Title: Macaca mulatta Prostaglandin reductase 2 (PTGR2)

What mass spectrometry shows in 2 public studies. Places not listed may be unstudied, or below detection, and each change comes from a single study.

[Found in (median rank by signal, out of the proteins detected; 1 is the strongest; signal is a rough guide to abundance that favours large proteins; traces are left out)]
- liver: rank 770 of 4900 (1 study)
- kidney: rank 880 of 5900 (1 study)
- adrenal gland: rank 1100 of 7100 (1 study)
- skeletal muscle: rank 610 of 2000 (1 study)
- pituitary gland: rank 1200 of 7200 (1 study)
- facial skin: rank 880 of 3400 (1 study)
- fallopian tube: rank 1200 of 6400 (1 study)
- thyroid gland: rank 1100 of 5000 (1 study)
- heart: rank 970 of 3300 (1 study)
- seminal plasma: rank 800 of 1600 (1 study)
- ileocecum: rank 1500 of 5300 (1 study)
- skin of back: rank 1600 of 5300 (1 study)
- pancreas: rank 1600 of 5300 (1 study)
- duodenum: rank 1700 of 5900 (1 study)
- superior temporal gyrus: rank 1800 of 6000 (1 study)
- hippocampus: rank 1800 of 5800 (1 study)
- stomach: rank 2000 of 6600 (1 study)
- hypothalamus: rank 2000 of 6100 (1 study)
- frontal pole: rank 2000 of 6000 (1 study)
- ovary: rank 1700 of 4400 (1 study)
- uterus: rank 1800 of 4800 (1 study)
- lung: rank 2100 of 6200 (1 study)
- supramarginal gyrus: rank 2400 of 6200 (1 study)
- cecum: rank 2500 of 6500 (1 study)
- spleen: rank 2600 of 6400 (1 study)
- carotid artery: rank 2200 of 4500 (1 study)
- aortic arch: rank 2700 of 4800 (1 study)